ARHGAP4 (Rho GTPase activating protein 4), Sus scrofa [F1S291]

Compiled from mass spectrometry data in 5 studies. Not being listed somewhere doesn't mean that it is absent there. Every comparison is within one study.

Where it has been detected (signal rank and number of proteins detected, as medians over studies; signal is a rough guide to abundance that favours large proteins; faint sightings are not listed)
peripheral blood mononuclear cells [#310 of 2800 (1 study)]
airway leukocytes [#990 of 2400 (1 study)]
proximal colon [#1800 of 3500 (1 study)]
cecum [#1900 of 3500 (1 study)]
lung [#2900 of 6100 (1 study)]
lung [#2600 of 4600 (1 study)]
jejunum [#2300 of 3500 (1 study)]